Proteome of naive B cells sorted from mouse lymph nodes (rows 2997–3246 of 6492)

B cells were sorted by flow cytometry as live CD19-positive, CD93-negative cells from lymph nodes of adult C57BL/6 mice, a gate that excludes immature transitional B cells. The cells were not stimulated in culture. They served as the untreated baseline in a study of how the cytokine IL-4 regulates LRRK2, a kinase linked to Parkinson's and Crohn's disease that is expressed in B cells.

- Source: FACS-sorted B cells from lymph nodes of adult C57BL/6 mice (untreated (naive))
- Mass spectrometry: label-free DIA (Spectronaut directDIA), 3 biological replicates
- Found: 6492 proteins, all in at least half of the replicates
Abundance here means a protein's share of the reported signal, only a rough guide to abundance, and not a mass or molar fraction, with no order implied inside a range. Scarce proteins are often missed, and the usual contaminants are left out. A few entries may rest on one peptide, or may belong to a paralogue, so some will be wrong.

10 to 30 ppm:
gene	protein
Abraxas1	BRCA1-A complex subunit Abraxas 1
Acd	Adrenocortical dysplasia protein
Actl6b	Actin-like protein 6B
Actr1b	Beta-centractin
Actr5	Actin-related protein 5
Adi1	Acireductone dioxygenase
Ahcyl1	S-adenosylhomocysteine hydrolase-like protein 1
Aldh1b1	Aldehyde dehydrogenase X, mitochondrial
Alg2	Alpha-1,3/1,6-mannosyltransferase ALG2
Angel2	Protein angel homolog 2
Arid2	AT-rich interactive domain-containing protein 2
Ascc3	Activating signal cointegrator 1 complex subunit 3
Atad2	ATPase family AAA domain-containing protein 2
Ate1	Arginyl-tRNA--protein transferase 1
Atf7ip	Activating transcription factor 7-interacting protein 1
Atg7	Ubiquitin-like modifier-activating enzyme ATG7
Atp8a1	Phospholipid-transporting ATPase IA
Atxn10	Ataxin-10
Atxn3	Ataxin-3
Aup1	Lipid droplet-regulating VLDL assembly factor AUP1
Bcar3	Breast cancer anti-estrogen resistance protein 3 homolog
Bcas3	BCAS3 microtubule associated cell migration factor
Bola2	BolA-like protein 2
Braf	Serine/threonine-protein kinase B-raf
Brox	BRO1 domain-containing protein BROX
Calhm2	Calcium homeostasis modulator protein 2
Carm1	Histone-arginine methyltransferase CARM1
Cbr4	3-oxoacyl-[acyl-carrier-protein] reductase
Ccdc9	Coiled-coil domain-containing protein 9
Ccnk	Cyclin-K
Ccnt1	Cyclin-T1
Cd2	T-cell surface antigen CD2
Cd44	CD44 antigen
Cd81	CD81 antigen
Cdk5	Cyclin-dependent kinase 5
Cep120	Centrosomal protein of 120 kDa
Cep192	E9Q4Centrosomal protein 192
Cept1	Choline/ethanolaminephosphotransferase 1
Chchd2	Coiled-coil-helix-coiled-coil-helix domain-containing protein 2
Chmp3	Charged multivesicular body protein 3
Cnpy3	Protein canopy homolog 3
Cops7a	COP9 signalosome complex subunit 7a
Cops7b	COP9 signalosome complex subunit 7b
Cstf2t	Cleavage stimulation factor subunit 2 tau variant
Daxx	Death domain-associated protein 6
Ddx50	ATP-dependent RNA helicase DDX50
Ddx51	ATP-dependent RNA helicase DDX51
Derl1	Derlin-1
Dgka	Diacylglycerol kinase alpha
Dhfr	Dihydrofolate reductase
Dhx57	Putative ATP-dependent RNA helicase DHX57
Dis3l2	DIS3-like exonuclease 2
Dlgap4	Disks large-associated protein 4
Dnajc17	DnaJ homolog subfamily C member 17
Dnajc3	DnaJ homolog subfamily C member 3
Dyrk1a	Dual specificity tyrosine-phosphorylation-regulated kinase 1A
Eif1ax	Eukaryotic translation initiation factor 1A, X-chromosomal
Elf2	ETS-related transcription factor Elf-2
Epn1	Epsin-1
Ercc2	General transcription and DNA repair factor IIH helicase subunit XPD
Ercc3	General transcription and DNA repair factor IIH helicase/translocase subunit XPB
Evi2b	Protein EVI2B
Exoc1	Exocyst complex component 1
Exoc4	Exocyst complex component 4
Exoc8	Exocyst complex component 8
Fhl3	Four and a half LIM domains protein 3
Fn1	Fibronectin
Fnbp4	Formin-binding protein 4
Gabpb2	GA-binding protein subunit beta-2
Gclm	Glutamate--cysteine ligase regulatory subunit
Gigyf1	GRB10-interacting GYF protein 1
Gigyf2	GRB10-interacting GYF protein 2
Gm12250	Interferon-gamma-inducible GTPase 10
Gmds	GDP-mannose 4,6 dehydratase
Gnl1	Guanine nucleotide-binding protein-like 1
Gnpnat1	Glucosamine 6-phosphate N-acetyltransferase
Golga2	Golgin subfamily A member 2
Gpatch8	G patch domain-containing protein 8
Gtf3c3	Q3General transcription factor IIIC, polypeptide 3
Gtf3c5	General transcription factor 3C polypeptide 5
Guk1	Guanylate kinase
Hdac3	Histone deacetylase 3
Heatr6	HEAT repeat-containing protein 6
Hook3	Protein Hook homolog 3
Hs1bp3	HCLS1-binding protein 3
Iba57	Iron-sulfur cluster assembly factor IBA57, mitochondrial
Iglc1	Ig lambda-1 chain C region
Ints14	Integrator complex subunit 14
Ints8	Integrator complex subunit 8
Ipo11	Importin-11
Irak3	Interleukin-1 receptor-associated kinase 3
Irf2bp2	Interferon regulatory factor 2-binding protein 2
Irf9	Interferon regulatory factor 9
Isg15	Ubiquitin-like protein ISG15
Ivns1abp	Influenza virus NS1A-binding protein homolog
Klc1	Kinesin light chain 1
Ktn1	Kinectin
Leng8	Leukocyte receptor cluster member 8 homolog
Lgmn	Legumain
Lmbrd1	Lysosomal cobalamin transport escort protein LMBD1
Lpcat3	Lysophospholipid acyltransferase 5
Ly86	Lymphocyte antigen 86
Lyar	Cell growth-regulating nucleolar protein
Madd	MAP kinase-activating death domain protein
Mapkapk2	MAP kinase-activated protein kinase 2
Marcks	Myristoylated alanine-rich C-kinase substrate
Mbd1	Methyl-CpG-binding domain protein 1
Mbd3	Methyl-CpG-binding domain protein 3
Mcm3ap	Germinal-center associated nuclear protein
Mecr	Enoyl-[acyl-carrier-protein] reductase, mitochondrial
Med1	Mediator of RNA polymerase II transcription subunit 1
Med12	Mediator of RNA polymerase II transcription subunit 12
Med14	Mediator of RNA polymerase II transcription subunit 14
Mepce	7SK snRNA methylphosphate capping enzyme
Mesd	LRP chaperone MESD
Mix23	Protein MIX23
Mmtag2	Multiple myeloma tumor-associated protein 2 homolog
Mob3a	MOB kinase activator 3A
Mov10	Putative helicase MOV-10
Mpi	Mannose-6-phosphate isomerase
Mrpl11	Large ribosomal subunit protein uL11m
Mrpl4	Large ribosomal subunit protein uL4m
Mrpl46	Large ribosomal subunit protein mL46
Mrpl9	Large ribosomal subunit protein bL9m
Mrps22	Small ribosomal subunit protein mS22
Mrps23	Small ribosomal subunit protein mS23
Mrps31	Small ribosomal subunit protein mS31
Mrrf	Ribosome-recycling factor, mitochondrial
Mycbp	c-Myc-binding protein
Myl12a	Q6Myosin, light chain 12A, regulatory, non-sarcomeric
Naa10	N-alpha-acetyltransferase 10
Nadk2	NAD kinase 2, mitochondrial
Napsa	Napsin-A
Ncstn	Nicastrin
Ndufb6	NADH dehydrogenase [ubiquinone] 1 beta subcomplex subunit 6
Ndufs4	NADH dehydrogenase [ubiquinone] iron-sulfur protein 4, mitochondrial
Nedd1	Protein NEDD1
Nfyb	Nuclear transcription factor Y subunit beta
Nln	Neurolysin, mitochondrial
Nol12	Nucleolar protein 12
Nol9	Polynucleotide 5'-hydroxyl-kinase NOL9
Nsmce4a	G3Non-structural maintenance of chromosomes element 4
Ntan1	Protein N-terminal asparagine amidohydrolase
Ntpcr	Cancer-related nucleoside-triphosphatase homolog
Nup58	Nucleoporin p58/p45
Osbpl9	Oxysterol-binding protein-related protein 9
P01864	Ig gamma-2A chain C region secreted form
Parg	Poly(ADP-ribose) glycohydrolase
Pdcl3	Phosducin-like protein 3
Pdhx	Pyruvate dehydrogenase protein X component, mitochondrial
Pgm2l1	Glucose 1,6-bisphosphate synthase
Pi4kb	Phosphatidylinositol 4-kinase beta
Pigk	GPI-anchor transamidase
Pigt	GPI-anchor transamidase component PIGT
Pikfyve	1-phosphatidylinositol 3-phosphate 5-kinase
Pip5k1c	Phosphatidylinositol 4-phosphate 5-kinase type-1 gamma
Pitpnm1	Membrane-associated phosphatidylinositol transfer protein 1
Plcb2	1-phosphatidylinositol 4,5-bisphosphate phosphodiesterase beta-2
Polr1b	DNA-directed RNA polymerase I subunit RPA2
Polr2i	DNA-directed RNA polymerase II subunit RPB9
Polr3c	DNA-directed RNA polymerase III subunit RPC3
Ppcs	Phosphopantothenate--cysteine ligase
Ppm1b	Protein phosphatase 1B
Ppp1r2	Protein phosphatase inhibitor 2
Psme3ip1	PSME3-interacting protein
Ptms	Parathymosin
Pts	6-pyruvoyl tetrahydrobiopterin synthase
Rabggta	Geranylgeranyl transferase type-2 subunit alpha
Rad23a	UV excision repair protein RAD23 homolog A
Rapgef1	A0A5F8Rap guanine nucleotide exchange factor (GEF) 1
Rasa1	E9RAS p21 protein activator 1
Rasa2	Ras GTPase-activating protein 2
Rbbp9	Serine hydrolase RBBP9
Rbck1	RanBP-type and C3HC4-type zinc finger-containing protein 1
Rbm34	RNA-binding protein 34
Rbpj	Recombining binding protein suppressor of hairless
Rcor1	REST corepressor 1
Recql	ATP-dependent DNA helicase Q1
Reep5	Receptor expression-enhancing protein 5
Renbp	N-acylglucosamine 2-epimerase
Rexo2	Oligoribonuclease, mitochondrial
Rfk	Riboflavin kinase
Rhot1	Mitochondrial Rho GTPase 1
Rnaseh2a	Ribonuclease H2 subunit A
Rnaseh2c	Ribonuclease H2 subunit C
Rpf2	Ribosome production factor 2 homolog
Rpp40	Ribonuclease P protein subunit p40
Sap30bp	SAP30-binding protein
Sec11c	Signal peptidase complex catalytic subunit SEC11C
Sec61g	Protein transport protein Sec61 subunit gamma
Sec63	Translocation protein SEC63 homolog
Sfswap	Splicing factor, suppressor of white-apricot homolog
Sh3glb2	Endophilin-B2
Sirt2	NAD-dependent protein deacetylase sirtuin-2
Slain2	SLAIN motif-containing protein 2
Slc15a4	Solute carrier family 15 member 4
Slc27a4	Long-chain fatty acid transport protein 4
Slu7	Pre-mRNA-splicing factor SLU7
Smg6	Telomerase-binding protein EST1A
Smyd5	Protein-lysine N-trimethyltransferase SMYD5
Snx20	Sorting nexin-20
Snx8	Sorting nexin-8
Sp3	Transcription factor Sp3
Spg11	Spatacsin
Sptlc1	Serine palmitoyltransferase 1
Srd5a3	Polyprenal reductase
Steep1	STING ER exit protein
Stk11ip	Serine/threonine-protein kinase 11-interacting protein
Stmn1	Stathmin
Syngr2	Synaptogyrin-2
Taf1	Transcription initiation factor TFIID subunit 1
Taf9b	Transcription initiation factor TFIID subunit 9B
Tamm41	Phosphatidate cytidylyltransferase, mitochondrial
Tapbpl	Tapasin-related protein
Tbc1d9b	TBC1 domain family member 9B
Tbpl1	TATA box-binding protein-like 1
Thap11	THAP domain-containing protein 11
Thoc3	THO complex subunit 3
Timm17b	Mitochondrial import inner membrane translocase subunit Tim17-B
Tm9sf4	Transmembrane 9 superfamily member 4
Tmem14c	Transmembrane protein 14C
Tmem214	Transmembrane protein 214
Tmem33	Transmembrane protein 33
Tnpo2	Transportin-2
Tp53rkb	EKC/KEOPS complex subunit Tp53rkb
Traf2	TNF receptor-associated factor 2
Trim21	E3 ubiquitin-protein ligase TRIM21
Trim65	E3 ubiquitin-protein ligase TRIM65
Trmt1	tRNA (guanine(26)-N(2))-dimethyltransferase
Trmt10c	tRNA methyltransferase 10 homolog C
Txndc12	Thioredoxin domain-containing protein 12
Ube2o	(E3-independent) E2 ubiquitin-conjugating enzyme UBE2O
Ube3c	Ubiquitin-protein ligase E3C
Ubfd1	Ubiquitin domain-containing protein UBFD1
Ufm1	Ubiquitin-fold modifier 1
Ufsp2	Ufm1-specific protease 2
Uimc1	BRCA1-A complex subunit RAP80
Unc119b	Protein unc-119 homolog B
Utp3	Something about silencing protein 10
Vamp3	Vesicle-associated membrane protein 3
Vars2	Valine--tRNA ligase, mitochondrial
Vps26c	Vacuolar protein sorting-associated protein 26C
Wdr11	WD repeat-containing protein 11
Wdr4	tRNA (guanine-N(7)-)-methyltransferase non-catalytic subunit WDR4
Xpo6	Exportin-6
Zmynd11	Zinc finger MYND domain-containing protein 11
Znf143	Zinc finger protein 143
Znf148	Zinc finger protein 148
Znfx1	NFX1-type zinc finger-containing protein 1
Zw10	Centromere/kinetochore protein zw10 homolog